# Note:Similar to RPS1 Small ribosomal subunit protein eS1 (Yarrowia lipolytica (strain CLIB 122 / E 150)) (RPS1), Yarrowia lipolytica [YALI_ATCC20460_F002450.1]

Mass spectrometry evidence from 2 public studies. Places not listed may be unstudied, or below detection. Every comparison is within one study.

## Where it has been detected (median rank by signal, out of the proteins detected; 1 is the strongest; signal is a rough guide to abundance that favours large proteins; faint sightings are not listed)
  cultured cells — no. 54 of 4300 (2 studies, 11 to 96)

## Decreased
  Yarrowia lipolytica W29 cells in a time-course culture; 29 h vs 8 h: 1.4-fold (n=2)
  Yarrowia lipolytica W29 cells in a time-course culture; 50 h vs 8 h: 1.5-fold (n=3)